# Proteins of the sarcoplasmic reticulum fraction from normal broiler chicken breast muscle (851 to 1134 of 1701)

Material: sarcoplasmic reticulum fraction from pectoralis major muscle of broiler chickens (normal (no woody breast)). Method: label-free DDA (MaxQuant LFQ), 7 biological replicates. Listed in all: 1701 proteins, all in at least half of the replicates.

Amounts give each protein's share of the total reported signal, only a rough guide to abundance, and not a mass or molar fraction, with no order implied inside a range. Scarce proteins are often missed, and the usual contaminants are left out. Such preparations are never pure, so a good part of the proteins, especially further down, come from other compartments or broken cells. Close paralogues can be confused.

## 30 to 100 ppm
- A0A1D5PP29 (Uncharacterized protein)
- A0A3Q2U0N4 (Ig-like domain-containing protein)
- A0A3Q2U150 (Uncharacterized protein)
- A0A3Q2U3M8 (Uncharacterized protein)
- A0A3Q3A2R2 (Ig-like domain-containing protein)
- A0A3Q3A7W0 (Uncharacterized protein)
- ABCE1 (Uncharacterized protein) [Q5ZJX6]
- ABHD17B (Alpha/beta hydrolase domain-containing protein 17B) [F1NJD8]
- ACADSB (Uncharacterized protein) [A0A1D5P9K6]
- ACE (Angiotensin-converting enzyme) [Q10751]
- ACTC1/ACTA2/ACTG2 (Actin, alpha cardiac muscle 1) [P68034]
- ACTN4 (Alpha-actinin-4) [Q90734]
- ADD1 (Aldolase_II domain-containing protein) [F1ND55]
- ADIPOQ (C1q domain-containing protein) [F1NRD4]
- AGK (Acylglycerol kinase) [E1BTF5]
- AGPAT3 (1-acylglycerol-3-phosphate O-acyltransferase 3) [A0A1D5PUB7]
- AIMP1 (Aminoacyl tRNA synthetase complex interacting multifunctional protein 1) [A0A1D5P0D3]
- AIRC (Multifunctional protein ADE2) [P38024]
- AKR1A1 (Aldo-keto reductase family 1 member A1) [Q5ZK84]
- ANK3 (Uncharacterized protein) [A0A1D5PIW9]
- APOA1BP (NAD(P)H-hydrate epimerase) [A0A1L1RQQ1]
- ARF4 (ADP ribosylation factor 4) [Q5ZKR9]
- ARMT1 (Acidic residue methyltransferase 1) [R4GFN8]
- ARPC2 (Arp2/3 complex 34 kDa subunit) [F1P1K3]
- ARPC5 (Actin-related protein 2/3 complex subunit 5) [Q5ZMV5]
- ATP6V1G1 (V-type proton ATPase subunit G) [E1C3C6]
- BF1 (MHC class I alpha chain 1) [A0ZXL5]
- C1QBP (Complement C1q binding protein) [F1NJF0]
- CAPZA2 (F-actin-capping protein subunit alpha-2) [P28497]
- CAV1 (Caveolin-1) [P35431]
- CISD2 (CDGSH iron sulfur domain 2) [R4GLS1]
- CKAP4 (Cytoskeleton associated protein 4) [F1P360]
- COPB1 (Coatomer subunit beta) [Q5ZIA5]
- COQ3 (Ubiquinone biosynthesis O-methyltransferase, mitochondrial) [F1NRT4]
- COQ6 (Ubiquinone biosynthesis monooxygenase COQ6, mitochondrial) [F1NBR7]
- CORO1C (Coronin) [Q5ZI60]
- COX7C (Cytochrome c oxidase subunit 7C) [R4GLP0]
- CPT2 (Carn_acyltransf domain-containing protein) [F1P1U3]
- CRELD1 (Cysteine rich with EGF like domains 1) [A0A1D5P823]
- cRPS11 (Ribosomal protein S11) [Q98TH5]
- CST3 (Cystatin) [P01038]
- CTNND1 (Catenin delta 1) [A0A3Q2U1A5]
- CTSA (Carboxypeptidase) [A0A1D5PV01]
- CYP20A1 (Cytochrome P450 family 20 subfamily A member 1) [A0A1D5PTH2]
- DCTN1 (Dynactin subunit 1) [P35458]
- DCTN3 (Uncharacterized protein) [Q5ZK19]
- DDX1 (ATP-dependent RNA helicase DDX1) [Q90WU3]
- DNM1L (Uncharacterized protein) [A0A3Q2UHM4]
- DPM1 (Dolichol-phosphate mannosyltransferase subunit 1) [E1C4N5]
- DYNC1I2 (WD_REPEATS_REGION domain-containing protein) [F1P3C8]
- DYNC1LI2 (Dynein light intermediate chain) [Q5ZMQ4]
- EIF1 (Eukaryotic translation initiation factor 1) [P51971]
- EIF2S1 (Eukaryotic translation initiation factor 2 subunit 1) [Q5ZLX2]
- EIF3A (Eukaryotic translation initiation factor 3 subunit A) [E1BSS3]
- EIF3B (Eukaryotic translation initiation factor 3 subunit B) [A0A1D5PW68]
- EIF3J (Eukaryotic translation initiation factor 3 subunit J) [Q5ZKA4]
- EIF3L (Eukaryotic translation initiation factor 3 subunit L) [Q5F428]
- EIF4G2 (Eukaryotic translation initiation factor 4 gamma 2) [F1NQU7]
- EMC8 (ER membrane protein complex subunit 8) [F1N8E6]
- EML1 (EMAP like 1) [A0A1D5P043]
- ENPP3 (Ectonucleotide pyrophosphatase/phosphodiesterase 3) [A0A1D5PXN3]
- ENPP6 (Ectonucleotide pyrophosphatase/phosphodiesterase 6) [F1NUU6]
- EPB41L3 (Erythrocyte membrane protein band 4.1 like 3) [A0A1D5PJE1]
- EPX (Eosinophil peroxidase) [A0A3Q2TU19]
- ETNPPL (Ethanolamine-phosphate phospho-lyase) [A0A1D5NZG8]
- FAM162A (Family with sequence similarity 162 member A) [F1NHG6]
- FAM49B (Family with sequence similarity 49 member B) [A0A3Q2TTC4]
- FARSB (B5 domain-containing protein) [Q5ZJ61]
- FGG (Fibrinogen C-terminal domain-containing protein) [E1BV78]
- FKBP4 (Peptidylprolyl isomerase) [F1NIM4]
- FLNA (Uncharacterized protein) [A0A3Q2TV38]
- FOLH1 (Folate hydrolase 1) [A0A1L1RPX5]
- GDPD1 (Glycerophosphodiester phosphodiesterase domain-containing protein 1) [F1NYV4]
- GLUL (Glutamine synthetase) [P16580]
- GRHPR (Glyoxylate and hydroxypyruvate reductase) [F1NX57]
- GUSB (Uncharacterized protein) [A0A1L1RSD2]
- HDHD2 (Haloacid dehalogenase like hydrolase domain containing 2) [A0A1D5P856]
- HNRNPK (Heterogeneous nuclear ribonucleoprotein K) [Q5ZIQ3]
- HOOK3 (Hook microtubule tethering protein 3) [A0A3Q3AI01]
- HSPA4L (Uncharacterized protein) [F1NC26]
- HSPBP1 (Uncharacterized protein) [A0A1D5P628]
- HSPG2 (Heparan sulfate proteoglycan 2) [A0A1L1RJ69]
- IDE (Insulin degrading enzyme) [A0A1D5P4Q6]
- ILK (Scaffold protein ILK) [Q9DF58]
- ITGAD (VWFA domain-containing protein) [A0A3Q2U968]
- IVD (Uncharacterized protein) [A0A1D5P5B2]
- KTN1 (Kinectin) [A0A3Q2U3D6]
- LAMP2 (Lysosome-associated membrane glycoprotein 2) [Q90617]
- LGALS3 (Galectin) [A0A1D5PQI1]
- LOC107048987 (Methyltransf_11 domain-containing protein) [A0A1D5P5L5]
- LOC107051305 (Ig-like domain-containing protein) [A0A3Q2TRR5]
- LOC416755 (Uncharacterized protein) [A0A1L1RV25]
- LOC430067 (Dynamin 2) [A0A1D5PP94]
- LPGAT1 (Lysophosphatidylglycerol acyltransferase 1) [Q5ZKD0]
- LYPLA1 (Lysophospholipase 1) [A0A1D5P263]
- MAP2K1 (Protein kinase domain-containing protein) [A0A1L1RPJ2]
- MFN2 (Mitofusin 2) [E1BSH7]
- MIA2 (Uncharacterized protein) [A0A1D5PD53]
- MIF (Macrophage migration inhibitory factor) [Q02960]
- MOGS (Mannosyl-oligosaccharide glucosidase) [A0A3Q2UF74]
- MPC2 (Mitochondrial pyruvate carrier) [F1NU06]
- MPST (Uncharacterized protein) [A0A1D5PKN8]
- MTPN (Myotrophin) [Q91955]
- MURC (Caveolae associated protein 4) [R4GKM8]
- MYH11 (Myosin-11) [P10587]
- MYH7 (Uncharacterized protein) [A0A1D5P600]
- NCALD (Neurocalcin-delta) [P62758]
- NDUFB1 (Uncharacterized protein) [A0A1D6UPT6]
- NDUFV3 (Uncharacterized protein) [A0A3Q3ARC5]
- OGN (Mimecan) [Q9W6H0]
- P15979 (Class I histocompatibility antigen, F10 alpha chain)
- PA2G4 (Peptidase_M24 domain-containing protein) [A0A1D5P7C6]
- PDGFRA (Platelet-derived growth factor receptor alpha) [Q9PUF6]
- PDGFRB (Platelet derived growth factor receptor beta) [A0A1D5NU66]
- PFN2 (Profilin) [Q5ZL50]
- PGAM5 (PGAM family member 5, mitochondrial serine/threonine protein phosphatase) [A0A3Q2U403]
- PLAA (Phospholipase A2 activating protein) [A0A1L1RWJ7]
- PPCS (Phosphopantothenoylcysteine synthetase) [A0A3Q2UEL1]
- PPP1CA (Serine/threonine-protein phosphatase) [Q5ZL39]
- PPP2CA (Serine/threonine-protein phosphatase 2A catalytic subunit alpha isoform) [P48463]
- PRKAA2 (Non-specific serine/threonine protein kinase) [Q2LAI0]
- PRKAR1A (cAMP-dependent protein kinase type I-alpha regulatory subunit) [Q5ZM91]
- PSMB4 (Proteasome subunit beta) [H9L0U6]
- PSMD5 (Uncharacterized protein) [F1NKW9]
- RANBP6 (Importin 5) [A0A1D5P2W8]
- RARS (Arginine--tRNA ligase, cytoplasmic) [A0A1D5PJR5]
- RFTN2 (Uncharacterized protein) [A0A1D5PGW5]
- RPL13 (Large ribosomal subunit protein eL13) [P41125]
- RPL14 (Ribosomal protein L14) [A0A1L1RNT6]
- RPL23A (Ribosomal protein L23a) [E1BS06]
- RPL26 (Large ribosomal subunit protein uL24) [P47832]
- RPL3 (Uncharacterized protein) [Q5ZJZ2]
- RPL31 (Uncharacterized protein) [A0A1L1RT94]
- RPL35 (Large ribosomal subunit protein uL29) [Q98TF7]
- RPL5 (Large ribosomal subunit protein uL18) [P22451]
- RPL8 (Ribosomal_L2_C domain-containing protein) [F1NIX0]
- RPS16 (Ribosomal protein S16) [R4GGJ0]
- RPS17 (Small ribosomal subunit protein eS17) [P08636]
- RPS20 (Ribosomal protein S20) [F1NH93]
- RPS21 (40S ribosomal protein S21) [E1BSJ2]
- RPS28 (Uncharacterized protein) [A0A3Q2U825]
- RPS6KA3 (Non-specific serine/threonine protein kinase) [A0A1D5PTW8]
- SCRN3 (Uncharacterized protein) [A0A1D5NU37]
- SDHC (Succinate dehydrogenase complex subunit C) [A0A3Q2U2Y6]
- SEC13 (WD_REPEATS_REGION domain-containing protein) [A0A1D5NYF8]
- SEC23A (Protein transport protein SEC23) [A0A1D5P0E2]
- SEC31A (Protein transport protein Sec31A) [Q5F3X8]
- SEC61A2 (Plug_translocon domain-containing protein) [A0A1D5NXC6]
- SELENOF (Sep15_SelM domain-containing protein) [A0A1D5PFR6]
- SGTA (TPR_REGION domain-containing protein) [A0A1D5PBJ5]
- SLC16A1 (MFS domain-containing protein) [Q5ZLZ6]
- SMPDL3B (Acid sphingomyelinase-like phosphodiesterase) [F1N9C4]
- SORCS2 (Sortilin related VPS10 domain containing receptor 2) [A0A1D5P1J8]
- SPARC (SPARC) [P36377]
- SRI (Uncharacterized protein) [A0A1D5PGW7]
- TAPT1 (Transmembrane anterior posterior transformation protein 1 homolog) [Q5ZLG8]
- TGFBI (Uncharacterized protein) [A0A1D5PXP9]
- TMEM11 (Transmembrane protein 11, mitochondrial) [Q5ZLD4]
- TMEM33 (Transmembrane protein 33) [E1BW27]
- TMEM38A (Trimeric intracellular cation channel type A) [Q5ZK43]
- TNNC1 (Troponin C, slow skeletal and cardiac muscles) [P09860]
- TPD52L2 (Uncharacterized protein) [Q5ZI93]
- TSG101 (Uncharacterized protein) [E1BWW2]
- UBE2L3 (UBIQUITIN_CONJUGAT_2 domain-containing protein) [A0A1D5PKG6]
- UBE2M (Ubiquitin conjugating enzyme E2 M) [A0A1D5PXT0]
- USO1 (Uncharacterized protein) [F1NJ69]
- USP24 (Ubiquitin specific peptidase 24) [E1BZL0]
- USP9Y (USP domain-containing protein) [E1BWJ5]
- VPS35 (Vacuolar protein sorting-associated protein 35) [A0A1L1RWX8]
- VPS4B (Uncharacterized protein) [Q5ZMI9]
- YARS1 (Tyrosine--tRNA ligase, cytoplasmic) [Q5ZJ08]

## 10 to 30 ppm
- A0A1D5PJ54 (Uncharacterized protein)
- A0A3Q2UDF5 (Uncharacterized protein)
- A0A3Q3AFR2 (Uncharacterized protein)
- ABHD12B (AB hydrolase-1 domain-containing protein) [F1NMM5]
- ACP1 (Low molecular weight phosphotyrosine protein phosphatase) [Q5ZKG5]
- ALDH1A2 (Retinal dehydrogenase 2) [O93344]
- ALDH5A1 (Succinate-semialdehyde dehydrogenase) [A0A1D5PFY7]
- ANO6 (Anoctamin) [F1P0I9]
- APOH (Uncharacterized protein) [A0A1D5PNU2]
- ARF6 (ADP-ribosylation factor 6) [P26990]
- ARL1 (Uncharacterized protein) [E1BVB0]
- ARL8A (ADP-ribosylation factor-like protein 8A) [Q5ZKQ8]
- ARPC1B (Actin-related protein 2/3 complex subunit) [Q5ZI99]
- ARPC3 (Actin-related protein 2/3 complex subunit 3) [E1C8Y3]
- ARVCF (Uncharacterized protein) [A0A3Q2UN82]
- ATP6V0D1 (V-type proton ATPase subunit) [E1BVF8]
- ATP6V1H (V-type proton ATPase subunit H) [F1NW50]
- BANF1 (Barrier to autointegration factor 1) [A0A1D5NXY4]
- BCL2L13 (BCL2 like 13) [E1BXS1]
- C1H11ORF54 (DUF1907 domain-containing protein) [F1NY09]
- C5H14orf166 (RNA transcription, translation and transport factor protein) [A0A1D5P7R1]
- CAPN3 (Calpain-3) [A0A1D5PLJ8]
- CHCHD2P9 (CHCH domain-containing protein) [A0A1L1RVP3]
- CLIC2 (Chloride intracellular channel protein) [Q5ZKI1]
- CNN3 (Calponin) [A0A1L1RWF6]
- CNTFR (Ciliary neurotrophic factor receptor subunit alpha) [P51641]
- CNTRL (Uncharacterized protein) [A0A1D5PL93]
- COPB2 (Coatomer subunit beta) [A0A1L1RUT1]
- COPG1 (Coatomer subunit gamma) [F1NB52]
- COPS7A (PCI domain-containing protein) [Q5ZJA1]
- COTL1 (ADF actin binding protein) [C7G537]
- CTSC (Pept_C1 domain-containing protein) [F1NWG2]
- CYFIP1 (Cytoplasmic FMR1-interacting protein) [E1BW56]
- DDT (D-dopachrome decarboxylase) [Q5ZMG0]
- DDX3X (Uncharacterized protein) [A0A3Q2U0S7]
- DNAJC11 (DnaJ heat shock protein family (Hsp40) member C11) [A0A3Q2U8D9]
- DNAJC13 (DnaJ heat shock protein family (Hsp40) member C13) [A0A1D5NZ71]
- DTNA (Dystrobrevin alpha) [A0A1D5NYE9]
- EDF1 (Endothelial differentiation-related factor 1 homolog) [Q5ZMC0]
- EIF3I (Eukaryotic translation initiation factor 3 subunit I) [E1C6T8]
- ENPP4 (Uncharacterized protein) [F1N9T9]
- EPHX1L (Epoxide hydrolase) [E1C7F4]
- ESYT1 (Extended synaptotagmin 1) [A0A3Q2U4H1]
- FAM210A (Protein FAM210A) [Q5ZML6]
- FGA (Fibrinogen alpha chain) [P14448]
- FSCN1 (Fascin) [D5LPR1]
- GANC (Gal_mutarotas_2 domain-containing protein) [E1BTT7]
- GC (Uncharacterized protein) [F1NVF3]
- GLB1 (Beta-galactosidase) [A0A1D5PXL0]
- GORASP2 (GRASP55_65 domain-containing protein) [Q5F353]
- GPX3 (Uncharacterized protein) [F1NPJ8]
- GSTK1 (Glutathione S-transferase kappa) [F1N9G6]
- HCCS (Holocytochrome c-type synthase) [Q5F339]
- HMGB1 (High mobility group protein B1) [Q9YH06]
- HOMER3 (WH1 domain-containing protein) [E1C5K0]
- IARS (Isoleucyl-tRNA synthetase) [A0A3Q2UG33]
- IMPA1 (Inositol-1-monophosphatase) [A0A1D5PHE2]
- IPO7 (Importin 7) [F1NBA8]
- ITGA1 (Integrin alpha-1) [F1N8Z0]
- ITGB2 (Integrin beta) [F1NM67]
- LACTB (Uncharacterized protein) [F1NMN3]
- LEMD2 (LEM domain containing 2) [E1C2H4]
- LOC107049046 (Large ribosomal subunit protein uL22) [A0A1D5PR40]
- LOC107050883 (Peptidylprolyl isomerase) [A0A3Q2U5K7]
- LOC107054877 (Uncharacterized protein) [A0A3Q3A2K4]
- LPCAT3 (Lysophosphatidylcholine acyltransferase 3) [A0A1L1RNG8]
- MRPL12 (Mitochondrial ribosomal protein L12) [A0A1L1RTR9]
- MRPS36 (Mitochondrial ribosomal protein S36) [F1N8U1]
- MUSTN1 (Musculoskeletal embryonic nuclear protein 1) [Q76MS9]
- MYH7B (Uncharacterized protein) [A0A1D5NZY9]
- NAP1L1 (Nucleosome assembly protein 1 like 1) [E1BZS2]
- NEDD8 (NEDD8 ubiquitin like modifier) [A0A1D5PRI6]
- NPM1 (Nucleophosmin) [P16039]
- OARD1 (Macro domain-containing protein) [Q5ZHP2]
- OXSR1 (Oxidative stress responsive kinase 1) [A0A3Q2U9U9]
- PDCD5 (Uncharacterized protein) [E1BXI3]
- PDHX (Dihydrolipoamide acetyltransferase component of pyruvate dehydrogenase complex) [A0A1D5PUL8]
- PGP (Glycerol-3-phosphate phosphatase) [Q5F4B1]
- PLOD1 (Procollagen-lysine,2-oxoglutarate 5-dioxygenase 1) [P24802]
- PTGR1 (PKS_ER domain-containing protein) [F1NCM5]
- RPL19 (Ribosomal protein L19) [Q5ZKK8]
- RPL21 (Ribosomal protein L21) [R4GIQ2]
- RPL23 (Uncharacterized protein) [E1BY89]
- RPL24 (TRASH domain-containing protein) [A0A1L1RLL0]
- RPL3L (Uncharacterized protein) [F1P5V2]
- RRBP1 (Rib_recp_KP_reg domain-containing protein) [F1P0K1]
- RSU1 (Uncharacterized protein) [A0A1D5PEW1]
- SCO1 (SCO cytochrome c oxidase assembly protein 1) [A0A1D5PWK8]
- SEC11A (Signal peptidase complex catalytic subunit SEC11) [Q5ZMQ3]
- SEC31B (SEC31 homolog B, COPII coat complex component) [A0A3Q2TX69]
- SEC63 (SEC63 homolog, protein translocation regulator) [E1C0C3]
- SKP1 (S-phase kinase-associated protein 1) [Q5ZKF5]
- SLC44A1 (Solute carrier family 44 member 1) [A0A3Q2U280]
- SNX2 (PX domain-containing protein) [F1NZX7]
- SOD2 (Superoxide dismutase) [F1NT19]
- SRSF2 (Serine/arginine-rich splicing factor 2) [P30352]
- STT3B (Uncharacterized protein) [Q5ZKX0]
- TALDO1 (Transaldolase) [A0A1D5PC23]
- THOP1 (Thimet oligopeptidase 1) [A0A1L1RUL3]
- TIMM50 (Mitochondrial import inner membrane translocase subunit TIM50) [A0A3Q2TSK1]
- TKTL1 (Transketolase) [A0A1D5NWL4]
- TMEM161A (Transmembrane protein 161A) [R4GJ64]
- TNFAIP8L3 (TNF alpha induced protein 8 like 3) [A0A3Q3AZP2]
- TPM2 (Tropomyosin beta chain) [P19352]
- TPPP3 (Tubulin polymerization promoting protein family member 3) [E1BR14]
- UBE2G1 (UBIQUITIN_CONJUGAT_2 domain-containing protein) [Q5ZLH8]
- UBE2K (Uncharacterized protein) [Q5ZIL3]
- UCHL5 (Ubiquitin carboxyl-terminal hydrolase) [F1P541]
- UGGT2 (Uncharacterized protein) [E1BQH9]
- VAPB (MSP domain-containing protein) [F1NSW0]
- VSIG10L (Ig-like domain-containing protein) [A0A1L1RZC3]
- XPNPEP1 (X-prolyl aminopeptidase 1) [F1P0A1]
- YWHAB (14-3-3 protein beta/alpha) [Q5ZLQ6]